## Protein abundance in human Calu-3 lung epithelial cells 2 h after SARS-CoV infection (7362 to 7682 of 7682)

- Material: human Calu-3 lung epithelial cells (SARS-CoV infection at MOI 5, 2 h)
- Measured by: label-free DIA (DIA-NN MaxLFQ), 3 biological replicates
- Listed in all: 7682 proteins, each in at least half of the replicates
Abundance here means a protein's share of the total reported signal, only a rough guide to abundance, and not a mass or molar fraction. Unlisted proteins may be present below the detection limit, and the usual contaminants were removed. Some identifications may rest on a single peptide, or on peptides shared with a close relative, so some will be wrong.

| rank | gene | name | share (ppm) |
| --- | --- | --- | --- |
| 7362 | EFCAB7 | EF-hand calcium-binding domain-containing protein 7 | 2.7 |
| 7363 | STOML1 | Stomatin-like protein 1 | 2.7 |
| 7364 | SH3D19 | SH3 domain-containing protein 19 | 2.7 |
| 7365 | MAP3K6 | Mitogen-activated protein kinase kinase kinase 6 | 2.7 |
| 7366 | IPMK | Inositol polyphosphate multikinase | 2.7 |
| 7367 | ZFP36 | mRNA decay activator protein ZFP36 | 2.7 |
| 7368 | RBM41 | RNA-binding protein 41 | 2.6 |
| 7369 | FBXO4 | F-box only protein 4 | 2.6 |
| 7370 | MLF1 | Myeloid leukemia factor 1 | 2.6 |
| 7371 | SFMBT1 | Scm-like with four MBT domains protein 1 | 2.6 |
| 7372 | TRIM4 | E3 ubiquitin-protein ligase TRIM4 | 2.6 |
| 7373 | TBC1D30 | TBC1 domain family member 30 | 2.6 |
| 7374 | GBP4 | Guanylate-binding protein 4 | 2.6 |
| 7375 | ABCC5 | ATP-binding cassette sub-family C member 5 | 2.6 |
| 7376 | ITFG2 | KICSTOR complex protein ITFG2 | 2.6 |
| 7377 | FBXW8 | F-box/WD repeat-containing protein 8 | 2.6 |
| 7378 | FSTL1 | Follistatin-related protein 1 | 2.6 |
| 7379 | ASNSD1 | Asparagine synthetase domain-containing protein 1 | 2.6 |
| 7380 | ALG14 | UDP-N-acetylglucosamine transferase subunit ALG14 | 2.6 |
| 7381 | ARHGEF26 | Rho guanine nucleotide exchange factor 26 | 2.6 |
| 7382 | ZDHHC9 | Palmitoyltransferase ZDHHC9 | 2.6 |
| 7383 | CLTRN | Collectrin | 2.6 |
| 7384 | GSTM4 | Glutathione S-transferase Mu 4 | 2.6 |
| 7385 | UBE2E2 | Ubiquitin-conjugating enzyme E2 E2 | 2.6 |
| 7386 | RPS6KC1 | Ribosomal protein S6 kinase delta-1 | 2.6 |
| 7387 | CES1 | Liver carboxylesterase 1 | 2.5 |
| 7388 | HMGXB4 | HMG domain-containing protein 4 | 2.5 |
| 7389 | RXRA | Retinoic acid receptor RXR-alpha | 2.5 |
| 7390 | GGT1 | Glutathione hydrolase 1 proenzyme | 2.5 |
| 7391 | KDM4B | Lysine-specific demethylase 4B | 2.5 |
| 7392 | PCSK5 | Proprotein convertase subtilisin/kexin type 5 | 2.5 |
| 7393 | NEK4 | Serine/threonine-protein kinase Nek4 | 2.5 |
| 7394 | KIF13A | Kinesin-like protein KIF13A | 2.5 |
| 7395 | SMIM19 | Small integral membrane protein 19 | 2.5 |
| 7396 | GJB3 | Gap junction beta-3 protein | 2.5 |
| 7397 | RWDD2B | RWD domain-containing protein 2B | 2.5 |
| 7398 | TASP1 | Threonine aspartase 1 | 2.5 |
| 7399 | SNRNP35 | U11/U12 small nuclear ribonucleoprotein 35 kDa protein | 2.5 |
| 7400 | POP5 | Ribonuclease P/MRP protein subunit POP5 | 2.5 |
| 7401 | CASZ1 | Zinc finger protein castor homolog 1 | 2.5 |
| 7402 | DUSP11 | RNA/RNP complex-1-interacting phosphatase | 2.5 |
| 7403 | CCDC92 | Coiled-coil domain-containing protein 92 | 2.4 |
| 7404 | SLC27A3 | Long-chain fatty acid transport protein 3 | 2.4 |
| 7405 | PFKFB4 | 6-phosphofructo-2-kinase/fructose-2,6-bisphosphatase 4 | 2.4 |
| 7406 | CLEC11A | C-type lectin domain family 11 member A | 2.4 |
| 7407 | AP5B1 | AP-5 complex subunit beta-1 | 2.4 |
| 7408 | TENT5B | Terminal nucleotidyltransferase 5B | 2.4 |
| 7409 | JPH1 | Junctophilin-1 | 2.4 |
| 7410 | SENP7 | Sentrin-specific protease 7 | 2.4 |
| 7411 | TMEM248 | Transmembrane protein 248 | 2.4 |
| 7412 | BLTP3B | Bridge-like lipid transfer protein family member 3B | 2.4 |
| 7413 | DNAAF2 | Protein kintoun | 2.4 |
| 7414 | MMS22L | Protein MMS22-like | 2.4 |
| 7415 | DNAJC25 | DnaJ homolog subfamily C member 25 | 2.4 |
| 7416 | LRMDA | Leucine-rich melanocyte differentiation-associated protein | 2.4 |
| 7417 | NARF | Nuclear prelamin A recognition factor | 2.4 |
| 7418 | ZC3H8 | Zinc finger CCCH domain-containing protein 8 | 2.4 |
| 7419 | ZSWIM9 | Uncharacterized protein ZSWIM9 | 2.4 |
| 7420 | FRMD8P1 | Putative FERM domain-containing protein FRMD8P1 | 2.4 |
| 7421 | IMMP2L | Mitochondrial inner membrane protease subunit 2 | 2.4 |
| 7422 | PSMC3IP | Homologous-pairing protein 2 homolog | 2.4 |
| 7423 | CCN3 | CCN family member 3 | 2.4 |
| 7424 | MTERF3 | Transcription termination factor 3, mitochondrial | 2.4 |
| 7425 | CLDN10 | Claudin-10 | 2.4 |
| 7426 | ZBTB20 | Zinc finger and BTB domain-containing protein 20 | 2.4 |
| 7427 | REX1BD | Required for excision 1-B domain-containing protein | 2.3 |
| 7428 | ZNF444 | Zinc finger protein 444 | 2.3 |
| 7429 | ARHGAP44 | Rho GTPase-activating protein 44 | 2.3 |
| 7430 | BNIP3 | BCL2/adenovirus E1B 19 kDa protein-interacting protein 3 | 2.3 |
| 7431 | MAPK12 | Mitogen-activated protein kinase 12 | 2.3 |
| 7432 | LIG4 | DNA ligase 4 | 2.3 |
| 7433 | ETFBKMT | Electron transfer flavoprotein beta subunit lysine methyltransferase | 2.3 |
| 7434 | TMCO3 | Transmembrane and coiled-coil domain-containing protein 3 | 2.3 |
| 7435 | LGR4 | Leucine-rich repeat-containing G-protein coupled receptor 4 | 2.3 |
| 7436 | TMEM62 | Transmembrane protein 62 | 2.3 |
| 7437 | VLDLR | Very low-density lipoprotein receptor | 2.3 |
| 7438 | CMTM8 | CKLF-like MARVEL transmembrane domain-containing protein 8 | 2.3 |
| 7439 | SCAND1 | SCAN domain-containing protein 1 | 2.3 |
| 7440 | SPAG17 | Sperm-associated antigen 17 | 2.3 |
| 7441 | FER | Tyrosine-protein kinase Fer | 2.3 |
| 7442 | MSL3 | MSL complex subunit 3 | 2.3 |
| 7443 | GPRIN2 | G protein-regulated inducer of neurite outgrowth 2 | 2.3 |
| 7444 | NSD1 | Histone-lysine N-methyltransferase, H3 lysine-36 specific | 2.3 |
| 7445 | NQO2 | Ribosyldihydronicotinamide dehydrogenase [quinone] | 2.3 |
| 7446 | GTPBP8 | GTP-binding protein 8 | 2.3 |
| 7447 | CP | Ceruloplasmin | 2.3 |
| 7448 | FOXO1 | Forkhead box protein O1 | 2.3 |
| 7449 | BARD1 | BRCA1-associated RING domain protein 1 | 2.3 |
| 7450 | PASK | PAS domain-containing serine/threonine-protein kinase | 2.2 |
| 7451 | RB1CC1 | RB1-inducible coiled-coil protein 1 | 2.2 |
| 7452 | NXT2 | NTF2-related export protein 2 | 2.2 |
| 7453 | BCL2L2 | Bcl-2-like protein 2 | 2.2 |
| 7454 | CASP9 | Caspase-9 | 2.2 |
| 7455 | DYNC2LI1 | Cytoplasmic dynein 2 light intermediate chain 1 | 2.2 |
| 7456 | TMCC3 | Transmembrane and coiled-coil domain protein 3 | 2.2 |
| 7457 | GLIPR2 | Golgi-associated plant pathogenesis-related protein 1 | 2.2 |
| 7458 | P3H4 | Endoplasmic reticulum protein SC65 | 2.2 |
| 7459 | DMD | Dystrophin | 2.2 |
| 7460 | UNC119 | Protein unc-119 homolog A | 2.2 |
| 7461 | ULK1 | Serine/threonine-protein kinase ULK1 | 2.2 |
| 7462 | NLRX1 | NLR family member X1 | 2.2 |
| 7463 | NOTCH3 | Neurogenic locus notch homolog protein 3 | 2.2 |
| 7464 | ADRB2 | Beta-2 adrenergic receptor | 2.2 |
| 7465 | IKZF1 | DNA-binding protein Ikaros | 2.2 |
| 7466 | CCDC71 | Coiled-coil domain-containing protein 71 | 2.2 |
| 7467 | ARHGAP10 | Rho GTPase-activating protein 10 | 2.2 |
| 7468 | KDM2B | Lysine-specific demethylase 2B | 2.1 |
| 7469 | ACBD4 | Acyl-CoA-binding domain-containing protein 4 | 2.1 |
| 7470 | HAUS8 | HAUS augmin-like complex subunit 8 | 2.1 |
| 7471 | LTO1 | Protein LTO1 homolog | 2.1 |
| 7472 | SLC46A1 | Proton-coupled folate transporter | 2.1 |
| 7473 | CRIM1 | Cysteine-rich motor neuron 1 protein | 2.1 |
| 7474 | GPANK1 | G patch domain and ankyrin repeat-containing protein 1 | 2.1 |
| 7475 | PEMT | Phosphatidylethanolamine N-methyltransferase | 2.1 |
| 7476 | TOX3 | TOX high mobility group box family member 3 | 2.1 |
| 7477 | COL1A2 | Collagen alpha-2(I) chain | 2.1 |
| 7478 | FAM76B | Protein FAM76B | 2.1 |
| 7479 | GIPC2 | PDZ domain-containing protein GIPC2 | 2.1 |
| 7480 | METTL17 | Ribosome assembly protein METTL17, mitochondrial | 2 |
| 7481 | NEPRO | Nucleolus and neural progenitor protein | 2 |
| 7482 | S100A4 | Protein S100-A4 | 2 |
| 7483 | PDSS1 | All trans-polyprenyl-diphosphate synthase PDSS1 | 2 |
| 7484 | CKAP2L | Cytoskeleton-associated protein 2-like | 2 |
| 7485 | NDUFAF6 | NADH dehydrogenase (ubiquinone) complex I, assembly factor 6 | 2 |
| 7486 | ERN1 | Serine/threonine-protein kinase/endoribonuclease IRE1 | 2 |
| 7487 | PRKAG2 | 5'-AMP-activated protein kinase subunit gamma-2 | 2 |
| 7488 | LRP1 | Prolow-density lipoprotein receptor-related protein 1 | 2 |
| 7489 | PET100 | Protein PET100 homolog, mitochondrial | 2 |
| 7490 | BAAT | Bile acid-CoA:amino acid N-acyltransferase | 2 |
| 7491 | BRF2 | Transcription factor IIIB 50 kDa subunit | 2 |
| 7492 | KANK2 | KN motif and ankyrin repeat domain-containing protein 2 | 2 |
| 7493 | ADAMTS2 | A disintegrin and metalloproteinase with thrombospondin motifs 2 | 2 |
| 7494 | ROBO1 | Roundabout homolog 1 | 2 |
| 7495 | RBBP9 | Serine hydrolase RBBP9 | 2 |
| 7496 | C9orf72 | Guanine nucleotide exchange factor C9orf72 | 2 |
| 7497 | SNRPB | Small nuclear ribonucleoprotein-associated proteins B and B' | 2 |
| 7498 | EXPH5 | Exophilin-5 | 2 |
| 7499 | MAGED4 | Melanoma-associated antigen D4 | 2 |
| 7500 | SIRT7 | NAD-dependent protein deacetylase sirtuin-7 | 2 |
| 7501 | MPV17L2 | Mpv17-like protein 2 | 2 |
| 7502 | COLGALT2 | Procollagen galactosyltransferase 2 | 2 |
| 7503 | ARMC9 | LisH domain-containing protein ARMC9 | 2 |
| 7504 | ZBED1 | E3 SUMO-protein ligase ZBED1 | 2 |
| 7505 | ILDR1 | Immunoglobulin-like domain-containing receptor 1 | 2 |
| 7506 | MME | Neprilysin | 1.9 |
| 7507 | MUS81 | Structure-specific endonuclease subunit MUS81 | 1.9 |
| 7508 | RAB3A | Ras-related protein Rab-3A | 1.9 |
| 7509 | MAP3K5 | Mitogen-activated protein kinase kinase kinase 5 | 1.9 |
| 7510 | LYSMD1 | LysM and putative peptidoglycan-binding domain-containing protein 1 | 1.9 |
| 7511 | CHD9 | Chromodomain-helicase-DNA-binding protein 9 | 1.9 |
| 7512 | ANKRD44 | Serine/threonine-protein phosphatase 6 regulatory ankyrin repeat subunit B | 1.9 |
| 7513 | VAMP4 | Vesicle-associated membrane protein 4 | 1.9 |
| 7514 | KIFC3 | Kinesin-like protein KIFC3 | 1.9 |
| 7515 | SOSTDC1 | Sclerostin domain-containing protein 1 | 1.8 |
| 7516 | SEMA6A | Semaphorin-6A | 1.8 |
| 7517 | ANKRD49 | Ankyrin repeat domain-containing protein 49 | 1.8 |
| 7518 | ROS1 | Proto-oncogene tyrosine-protein kinase ROS | 1.8 |
| 7519 | RHOD | Rho-related GTP-binding protein RhoD | 1.8 |
| 7520 | SH3BP2 | SH3 domain-binding protein 2 | 1.8 |
| 7521 | POLK | DNA polymerase kappa | 1.8 |
| 7522 | HHEX | Hematopoietically-expressed homeobox protein HHEX | 1.8 |
| 7523 | RIT1 | GTP-binding protein Rit1 | 1.8 |
| 7524 | TMEM260 | Protein O-mannosyl-transferase TMEM260 | 1.8 |
| 7525 | SRSF8 | Serine/arginine-rich splicing factor 8 | 1.8 |
| 7526 | INPP5B | Type II inositol 1,4,5-trisphosphate 5-phosphatase | 1.8 |
| 7527 | DIAPH3 | Protein diaphanous homolog 3 | 1.8 |
| 7528 | BTBD1 | BTB/POZ domain-containing protein 1 | 1.8 |
| 7529 | BTBD10 | BTB/POZ domain-containing protein 10 | 1.8 |
| 7530 | WDTC1 | WD and tetratricopeptide repeats protein 1 | 1.8 |
| 7531 | DTX3 | Probable E3 ubiquitin-protein ligase DTX3 | 1.8 |
| 7532 | SLCO3A1 | Solute carrier organic anion transporter family member 3A1 | 1.8 |
| 7533 | CHFR | E3 ubiquitin-protein ligase CHFR | 1.8 |
| 7534 | XRCC3 | DNA repair protein XRCC3 | 1.8 |
| 7535 | FYB1 | FYN-binding protein 1 | 1.7 |
| 7536 | TTC39B | Tetratricopeptide repeat protein 39B | 1.7 |
| 7537 | KLF13 | Krueppel-like factor 13 | 1.7 |
| 7538 | CINP | Cyclin-dependent kinase 2-interacting protein | 1.7 |
| 7539 | DENND10 | DENN domain-containing protein 10 | 1.7 |
| 7540 | ARHGEF4 | Rho guanine nucleotide exchange factor 4 | 1.7 |
| 7541 | RPS4Y2 | Small ribosomal subunit protein eS4, Y isoform 2 | 1.7 |
| 7542 | SGK3 | Serine/threonine-protein kinase Sgk3 | 1.7 |
| 7543 | RGP1 | RAB6A-GEF complex partner protein 2 | 1.7 |
| 7544 | RMI1 | RecQ-mediated genome instability protein 1 | 1.7 |
| 7545 | TMEM219 | Insulin-like growth factor-binding protein 3 receptor | 1.7 |
| 7546 | TTC28 | Tetratricopeptide repeat protein 28 | 1.7 |
| 7547 | CARD10 | Caspase recruitment domain-containing protein 10 | 1.7 |
| 7548 | KLF4 | Krueppel-like factor 4 | 1.7 |
| 7549 | SSBP3 | Single-stranded DNA-binding protein 3 | 1.7 |
| 7550 | SNX19 | Sorting nexin-19 | 1.7 |
| 7551 | ATP1A2 | Sodium/potassium-transporting ATPase subunit alpha-2 | 1.6 |
| 7552 | YAF2 | YY1-associated factor 2 | 1.6 |
| 7553 | MCTP2 | Multiple C2 and transmembrane domain-containing protein 2 | 1.6 |
| 7554 | TMEM208 | Transmembrane protein 208 | 1.6 |
| 7555 | ORC6 | Origin recognition complex subunit 6 | 1.6 |
| 7556 | NTN4 | Netrin-4 | 1.6 |
| 7557 | DUS4L | tRNA-dihydrouridine(20a/20b) synthase [NAD(P)+]-like | 1.6 |
| 7558 | JRK | Jerky protein homolog | 1.6 |
| 7559 | TAF1B | TATA box-binding protein-associated factor RNA polymerase I subunit B | 1.6 |
| 7560 | PSD4 | PH and SEC7 domain-containing protein 4 | 1.6 |
| 7561 | SSH1 | Protein phosphatase Slingshot homolog 1 | 1.6 |
| 7562 | FAM76A | Protein FAM76A | 1.6 |
| 7563 | STK16 | Serine/threonine-protein kinase 16 | 1.6 |
| 7564 | IFT46 | Intraflagellar transport protein 46 homolog | 1.6 |
| 7565 | TNRC6A | Trinucleotide repeat-containing gene 6A protein | 1.6 |
| 7566 | WDR47 | WD repeat-containing protein 47 | 1.6 |
| 7567 | MRPL34 | Large ribosomal subunit protein bL34m | 1.6 |
| 7568 | RIN3 | Ras and Rab interactor 3 | 1.5 |
| 7569 | IL32 | Interleukin-32 | 1.5 |
| 7570 | GRIP1 | Glutamate receptor-interacting protein 1 | 1.5 |
| 7571 | ZBTB45 | Zinc finger and BTB domain-containing protein 45 | 1.5 |
| 7572 | GPAT3 | Glycerol-3-phosphate acyltransferase 3 | 1.5 |
| 7573 | BLTP1 | Bridge-like lipid transfer protein family member 1 | 1.5 |
| 7574 | NIPA2 | Magnesium transporter NIPA2 | 1.5 |
| 7575 | LIN54 | Protein lin-54 homolog | 1.5 |
| 7576 | EPHA3 | Ephrin type-A receptor 3 | 1.5 |
| 7577 | CXCL6 | C-X-C motif chemokine 6 | 1.5 |
| 7578 | CENATAC | Centrosomal AT-AC splicing factor | 1.5 |
| 7579 | ADPRH | ADP-ribosylhydrolase ARH1 | 1.5 |
| 7580 | DDHD1 | Phospholipase DDHD1 | 1.4 |
| 7581 | ZFAND5 | AN1-type zinc finger protein 5 | 1.4 |
| 7582 | PITPNM3 | Membrane-associated phosphatidylinositol transfer protein 3 | 1.4 |
| 7583 | GLRX2 | Glutaredoxin-2, mitochondrial | 1.4 |
| 7584 | ZNF131 | Zinc finger protein 131 | 1.4 |
| 7585 | ZNF654 | Zinc finger protein 654 | 1.4 |
| 7586 | QPRT | Nicotinate-nucleotide pyrophosphorylase [carboxylating] | 1.4 |
| 7587 | ZNF639 | Zinc finger protein 639 | 1.4 |
| 7588 | FILIP1L | Filamin A-interacting protein 1-like | 1.4 |
| 7589 | PCDH7 | Protocadherin-7 | 1.3 |
| 7590 | SNX30 | Sorting nexin-30 | 1.3 |
| 7591 | CENPH | Centromere protein H | 1.3 |
| 7592 | MYO9A | Unconventional myosin-IXa | 1.3 |
| 7593 | CCNQ | Cyclin-Q | 1.3 |
| 7594 | MRPL52 | Large ribosomal subunit protein mL52 | 1.3 |
| 7595 | KCNAB2 | Voltage-gated potassium channel subunit beta-2 | 1.3 |
| 7596 | MSL3B | MSL complex subunit 3B | 1.3 |
| 7597 | ENTPD5 | Nucleoside diphosphate phosphatase ENTPD5 | 1.3 |
| 7598 | TRIM14 | Tripartite motif-containing protein 14 | 1.3 |
| 7599 | NEFL | Neurofilament light polypeptide | 1.3 |
| 7600 | PRKD3 | Serine/threonine-protein kinase D3 | 1.3 |
| 7601 | CPN1 | Carboxypeptidase N catalytic chain | 1.3 |
| 7602 | AOC3 | Amine oxidase [copper-containing] 3 | 1.3 |
| 7603 | SASH1 | SAM and SH3 domain-containing protein 1 | 1.3 |
| 7604 | CRCP | DNA-directed RNA polymerase III subunit RPC9 | 1.3 |
| 7605 | ARHGEF40 | Rho guanine nucleotide exchange factor 40 | 1.3 |
| 7606 | USP30 | Ubiquitin carboxyl-terminal hydrolase 30 | 1.3 |
| 7607 | DPF3 | Zinc finger protein DPF3 | 1.3 |
| 7608 | SLC22A5 | Organic cation/carnitine transporter 2 | 1.3 |
| 7609 | LRRC8D | Volume-regulated anion channel subunit LRRC8D | 1.2 |
| 7610 | GPAM | Glycerol-3-phosphate acyltransferase 1, mitochondrial | 1.2 |
| 7611 | MLX | Max-like protein X | 1.2 |
| 7612 | SMOC1 | SPARC-related modular calcium-binding protein 1 | 1.2 |
| 7613 | WIPF3 | WAS/WASL-interacting protein family member 3 | 1.2 |
| 7614 | MAML2 | Mastermind-like protein 2 | 1.2 |
| 7615 | GKAP1 | G kinase-anchoring protein 1 | 1.2 |
| 7616 | DNMT3A | DNA (cytosine-5)-methyltransferase 3A | 1.2 |
| 7617 | SLC25A23 | Mitochondrial adenyl nucleotide antiporter SLC25A23 | 1.2 |
| 7618 | CCDC28A | Coiled-coil domain-containing protein 28A | 1.2 |
| 7619 | FAM210B | Protein FAM210B, mitochondrial | 1.2 |
| 7620 | MDFIC | MyoD family inhibitor domain-containing protein | 1.2 |
| 7621 | MNT | Max-binding protein MNT | 1.2 |
| 7622 | PLSCR4 | Phospholipid scramblase 4 | 1.1 |
| 7623 | POLR3H | DNA-directed RNA polymerase III subunit RPC8 | 1.1 |
| 7624 | RIPK4 | Receptor-interacting serine/threonine-protein kinase 4 | 1.1 |
| 7625 | MTF2 | Metal-response element-binding transcription factor 2 | 1.1 |
| 7626 | ADGRF5 | Adhesion G protein-coupled receptor F5 | 1.1 |
| 7627 | SKAP2 | Src kinase-associated phosphoprotein 2 | 1.1 |
| 7628 | CDH6 | Cadherin-6 | 1.1 |
| 7629 | LMBR1 | Limb region 1 protein homolog | 1.1 |
| 7630 | ABL1 | Tyrosine-protein kinase ABL1 | 1.1 |
| 7631 | CAMK1 | Calcium/calmodulin-dependent protein kinase type 1 | 1.1 |
| 7632 | ASB7 | Ankyrin repeat and SOCS box protein 7 | 1.1 |
| 7633 | ARHGAP45 | Rho GTPase-activating protein 45 | 1.1 |
| 7634 | UBXN8 | UBX domain-containing protein 8 | 1.1 |
| 7635 | ENPP1 | Ectonucleotide pyrophosphatase/phosphodiesterase family member 1 | 1 |
| 7636 | SRR | Serine racemase | 1 |
| 7637 | PLEKHH2 | Pleckstrin homology domain-containing family H member 2 | 1 |
| 7638 | PMS2CL | Protein PMS2CL | 1 |
| 7639 | FOXC1 | Forkhead box protein C1 | 0.99 |
| 7640 | PLCG2 | 1-phosphatidylinositol 4,5-bisphosphate phosphodiesterase gamma-2 | 0.93 |
| 7641 | GABBR2 | Gamma-aminobutyric acid type B receptor subunit 2 | 0.92 |
| 7642 | CTNND2 | Catenin delta-2 | 0.9 |
| 7643 | LRRC2 | Leucine-rich repeat-containing protein 2 | 0.9 |
| 7644 | EIF1B | Eukaryotic translation initiation factor 1b | 0.87 |
| 7645 | ANGPTL3 | Angiopoietin-related protein 3 | 0.86 |
| 7646 | NR2C1 | Nuclear receptor subfamily 2 group C member 1 | 0.85 |
| 7647 | STK11 | Serine/threonine-protein kinase STK11 | 0.84 |
| 7648 | MINDY4 | Probable ubiquitin carboxyl-terminal hydrolase MINDY-4 | 0.83 |
| 7649 | RAB11FIP2 | Rab11 family-interacting protein 2 | 0.83 |
| 7650 | MAPK7 | Mitogen-activated protein kinase 7 | 0.82 |
| 7651 | EZH1 | Histone-lysine N-methyltransferase EZH1 | 0.82 |
| 7652 | RCN3 | Reticulocalbin-3 | 0.8 |
| 7653 | MBD6 | Methyl-CpG-binding domain protein 6 | 0.79 |
| 7654 | POLR3GL | DNA-directed RNA polymerase III subunit RPC7-like | 0.78 |
| 7655 | MARCHF7 | E3 ubiquitin-protein ligase MARCHF7 | 0.78 |
| 7656 | SIK2 | Serine/threonine-protein kinase SIK2 | 0.77 |
| 7657 | MTERF1 | Transcription termination factor 1, mitochondrial | 0.76 |
| 7658 | ITPKB | Inositol-trisphosphate 3-kinase B | 0.74 |
| 7659 | C2CD2L | Phospholipid transfer protein C2CD2L | 0.74 |
| 7660 | SELENOW | Selenoprotein W | 0.73 |
| 7661 | HELB | DNA helicase B | 0.72 |
| 7662 | CEP78 | Centrosomal protein of 78 kDa | 0.72 |
| 7663 | TUBGCP5 | Gamma-tubulin complex component 5 | 0.71 |
| 7664 | JADE1 | Protein Jade-1 | 0.7 |
| 7665 | PLEKHO2 | Pleckstrin homology domain-containing family O member 2 | 0.68 |
| 7666 | NAT9 | Alpha/beta-tubulin-N-acetyltransferase 9 | 0.65 |
| 7667 | PRKCE | Protein kinase C epsilon type | 0.65 |
| 7668 | TRIM37 | E3 ubiquitin-protein ligase TRIM37 | 0.65 |
| 7669 | WDR62 | WD repeat-containing protein 62 | 0.64 |
| 7670 | PEX2 | Peroxisome biogenesis factor 2 | 0.64 |
| 7671 | OTX1 | Homeobox protein OTX1 | 0.62 |
| 7672 | ALKBH8 | tRNA (carboxymethyluridine(34)-5-O)-methyltransferase ALKBH8 | 0.6 |
| 7673 | CSPP1 | Centrosome and spindle pole-associated protein 1 | 0.55 |
| 7674 | PARP2 | Poly [ADP-ribose] polymerase 2 | 0.53 |
| 7675 | ARL6 | ADP-ribosylation factor-like protein 6 | 0.51 |
| 7676 | FANCA | Fanconi anemia group A protein | 0.51 |
| 7677 | ING1 | Inhibitor of growth protein 1 | 0.46 |
| 7678 | EVL | Ena/VASP-like protein | 0.44 |
| 7679 | DESI2 | Deubiquitinase DESI2 | 0.41 |
| 7680 | ZBTB17 | Zinc finger and BTB domain-containing protein 17 | 0.35 |
| 7681 | UVSSA | UV-stimulated scaffold protein A | 0.33 |
| 7682 | CLDN2 | Claudin-2 | 0.31 |